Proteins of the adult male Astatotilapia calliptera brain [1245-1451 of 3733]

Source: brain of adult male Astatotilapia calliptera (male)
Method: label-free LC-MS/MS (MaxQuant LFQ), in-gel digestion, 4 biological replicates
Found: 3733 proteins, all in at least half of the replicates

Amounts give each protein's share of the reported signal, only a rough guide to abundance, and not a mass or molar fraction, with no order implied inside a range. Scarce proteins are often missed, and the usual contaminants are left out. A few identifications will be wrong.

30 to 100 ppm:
abce1 (ATP binding cassette subf)
abhd16a (abhydrolase domain containi)
acads (acyl-CoA dehydrogenase short chai)
acsl3b (long-chain-fatty-acid--CoA li)
adkb (adenosine kinase)
agap3 (arf-GAP with GTPase, ANK repe)
ago4 (protein argonaute-4)
aifm2 (apoptosis inducing factor mito)
aimp2 (aminoacyl tRNA synthetase compl)
ak5 (adenylate kinase 5)
aldh3a2b (fatty aldehyde dehydrogenas)
ankfy1 (ankyrin repeat and FYVE domain)
ankrd13d (ankyrin repeat domain 13D)
ap1m1 (adaptor related protein comple)
ap3d1 (adaptor related protein complex)
arhgef9b (Cdc42 guanine nucleotide exc)
asap1b (ArfGAP with SH3 domain, ankyr)
ASS1 (argininosuccinate synthase 1)
atg3 (autophagy related 3)
atp2b2 (ATPase plasma membrane Ca2+ t)
atp2b4 (plasma membrane calcium-trans)
avl9 (AVL9 cell migration associated)
bdh2 (3-hydroxybutyrate dehydrogenase)
bmp6 (bone morphogenetic protein 6)
c8b (complement C8 beta chain)
cab39 (calcium binding protein 39)
camkk1a (calcium/calmodulin dependent p)
carm1 (coactivator associated arginine)
carmil2 (capping protein regulator and)
cbsa (cystathionine beta-synthase-li)
cd226 (CD226 molecule)
cds2 (phosphatidate cytidylyltransfera)
chchd3a (coiled-coil-helix-coiled-coi)
chdh (choline dehydrogenase)
ciapin1 (cytokine induced apoptosis inh)
cops5 (COP9 signalosome subunit 5)
COX5B (cytochrome c oxidase subunit 5)
cpne3 (copine 3)
cpt1ab (carnitine O-palmitoyltransfera)
crmp1 (dihydropyrimidinase-related pr)
cryl1 (crystallin lambda 1)
csnk2b (casein kinase II subunit beta)
ctnnb1 (catenin beta 1)
cul1b (cullin 1)
DDX39A (ATP-dependent RNA helicase DD)
ddx52
denr (density-regulated protein)
dglucy (D-glutamate cyclase)
diras1b (GTP-binding protein Di-Ras1)
dynlrb1 (dynein, light chain, roadblock-ty)
edc4 (enhancer of mRNA decapping 4)
ehd1a (EH domain-containing protein 1)
eif3i (eukaryotic translation initiat)
eif4a1a (eukaryotic initiation factor 4A)
eif4e1c (eukaryotic translation initi)
eml1 (echinoderm microtubule-associat)
eno1b (alpha-enolase-like)
ENSACLP00000000246.1 (actin-related protein 3-like)
ENSACLP00000002306.1 (protein kinase cAMP-activated catalytic subunit)
ENSACLP00000004505.1
ENSACLP00000004723.1 (beta-galactoside-binding lectin-like)
ENSACLP00000005330.1 (coagulation factor XI-like)
ENSACLP00000009145.1 (protein phosphatase 2 catalytic subunit beta)
ENSACLP00000009950.1 (chromosome 15 C6orf58 homolog)
ENSACLP00000010476.1
ENSACLP00000015656.1
ENSACLP00000015810.1 (brevican core protein-like)
ENSACLP00000019377.1 (dihydrolipoyllysine-residue succinyltransferase co)
ENSACLP00000021766.1
ENSACLP00000022258.1 (pituitary tumor-transforming gene 1 protein-int)
ENSACLP00000023023.1 (cell division control protein 42 homolog)
ENSACLP00000023033.1
ENSACLP00000025302.1
ENSACLP00000028771.1 (ELAV-like protein 1)
ENSACLP00000029308.1 (guanine nucleotide-binding protein G(q) subunit)
ENSACLP00000029399.1 (ras-related protein Rap-1A)
ENSACLP00000032280.1 (N-acylethanolamine acid amidase)
ENSACLP00000033119.1 (MTSS1-like protein)
ENSACLP00000033564.1 (phosphofurin acidic cluster sorting protein 2-lik)
ENSACLP00000035237.1 (glycerol kinase-like)
ENSACLP00000035896.1
ENSACLP00000037839.1 (mannose-binding protein C-like)
ENSACLP00000039897.1 (cystatin-B-like)
epb41l3b (erythrocyte membrane prote)
ephx1 (epoxide hydrolase 1, microsom)
eps15l1a (epidermal growth factor recep)
faah2b (fatty acid amide hydrolase 2)
fam114a2 (family with sequence simila)
farsb (phenylalanyl-tRNA synthetase)
fnta (farnesyltransferase, CAAX box,)
gabbr2 (gamma-aminobutyric acid type)
gdap1 (ganglioside induced differenti)
gmppb (GDP-mannose pyrophosphorylase B)
gng12a (guanine nucleotide-binding p)
gng13b (guanine nucleotide-binding pro)
GNG4 (G protein subunit gamma 4)
gpd2 (glycerol-3-phosphate dehydroge)
gpx1b (glutathione peroxidase 1b)
grk3 (beta-adrenergic receptor kinase 2)
grm3 (glutamate receptor, metabotropi)
gstk4 (glutathione S-transferase kap)
hip1 (huntingtin interacting protein)
hmgcl (3-hydroxy-3-methylglutaryl-CoA l)
homer1b (homer protein homolog 1-like)
hsd17b4 (hydroxysteroid 17-beta dehy)
hspa4a (heat shock 70 kDa protein 4-)
igsf8 (immunoglobulin superfamily member)
ilvbl (ilvB acetolactate synthase lik)
itgb5 (integrin subunit beta 5)
kank4 (KN motif and ankyrin repeat d)
kif21a (kinesin family member 21A)
kras (KRAS proto-oncogene, GTPase)
krt8 (keratin, type II cytoskeletal 8)
kyat3 (kynurenine aminotransferase 3)
lasp1 (LIM and SH3 protein 1)
lcmt1 (leucine carboxyl methyltransfer)
lhpp (phospholysine phosphohistidine)
LLGL1 (LLGL scribble cell polarity co)
macrod2 (mono-ADP ribosylhydrolase 2)
mao (monoamine oxidase)
mars1 (methionyl-tRNA synthetase 1)
micos13 (mitochondrial contact site a)
mink1 (misshapen-like kinase 1)
mlf2 (myeloid leukemia factor 2)
myo6a (myosin VIa)
nae1 (NEDD8 activating enzyme E1 subun)
nccrp1 (NCCRP1, F-box associated domain)
ndufa12 (NADH:ubiquinone oxidoreduct)
ndufa5 (NADH:ubiquinone oxidoreductas)
ndufab1b (NADH:ubiquinone oxidoreduct)
ndufb11 (NADH:ubiquinone oxidoreduct)
ndufs7 (NADH:ubiquinone oxidoreducta)
neflb (neurofilament, light polypepti)
nmt2 (N-myristoyltransferase 2)
nos1 (nitric oxide synthase 1)
nutf2 (nuclear transport factor 2)
oxsr1b (serine/threonine-protein kinas)
padi2 (protein-arginine deiminase type-)
PAK3 (serine/threonine-protein kinas)
papss1 (3-phosphoadenosine 5-phosph)
pcbp2 (poly(rC) binding protein 2)
PCP4 (Purkinje cell protein 4)
PCYOX1L (prenylcysteine oxidase 1 lik)
pdcd6 (programmed cell death 6)
PDE2A (phosphodiesterase 2A)
phyhipla (phytanoyl-CoA 2-hydroxylas)
PIP4K2B (phosphatidylinositol-5-phosphat)
pip4k2ca (phosphatidylinositol-5-phosph)
plxna4 (plexin A4)
ppid (peptidylprolyl isomerase D)
ppm1f (protein phosphatase, Mg2+/Mn2+ d)
ppme1 (protein phosphatase methylest)
ppp2r5b (protein phosphatase 2 regulat)
PRKCE (protein kinase C epsilon type-li)
prpsap2 (phosphoribosyl pyrophosphate)
psap (prosaposin)
psmd11b (26S proteasome non-ATPase regul)
ptpn11a (protein tyrosine phosphatase)
ptpn23a (protein tyrosine phosphatase)
rabep1 (rabaptin, RAB GTPase binding)
ranbp1 (RAN binding protein 1)
rbp4 (retinol binding protein 4)
rhbg (ammonium transporter Rh type B)
rmdn1 (regulator of microtubule dynamics)
rpl11 (ribosomal protein L11)
rpl13 (ribosomal protein L13)
rpl23 (ribosomal protein L23)
rps14 (ribosomal protein S14)
rps15 (ribosomal protein S15)
RPS20 (ribosomal protein S20)
rps24 (ribosomal protein S24)
RPS6KA1 (ribosomal protein S6 kinase)
rps6ka3b (ribosomal protein S6 kinase)
scamp3 (secretory carrier membrane pr)
sept5b (septin-5-like)
serpini1 (serpin family I member 1)
sf3b1 (splicing factor 3b subunit 1)
sfpq (splicing factor proline and glut)
shmt2 (serine hydroxymethyltransferase,)
si:ch211-107o10.3 (retinol dehydrogen)
si:ch211-132g1.7 (prostaglandin F2 re)
si:ch211-153l6.6
si:ch73-60h1.1 (calcium/calmodulin d)
si:ch73-62l21.1 (calcium/calmodulin-de)
si:dkey-4e7.3 (inosine-uridine prefer)
skp1 (S-phase kinase associated prot)
slc27a1a (solute carrier family 27 me)
slc7a14a (solute carrier family 7 mem)
soga3b (protein SOGA3-like)
spra (sepiapterin reductase)
stam (signal transducing adaptor mol)
stoml2 (stomatin like 2)
STRN (striatin)
tagln2 (transgelin-like)
tcn2 (transcobalamin-2-like)
tmed10 (transmembrane p24 trafficking p)
tpd52l2b (tpd52 like 2b)
tprg1l (tumor protein p63 regulated)
ube2ia (ubiquitin conjugating enzyme E)
usp10 (ubiquitin specific peptidase 1)
vac14 (VAC14 component of PIKFYVE comp)
vat1l (vesicle amine transport 1 like)
vps13a (vacuolar protein sorting 13)
vps45 (vacuolar protein sorting 45 ho)
zgc:123105 (putative monooxygenase p3)
zgc:154075 (uncharacterized LOC11301)
zgc:56095 (ferritin, middle subunit-li)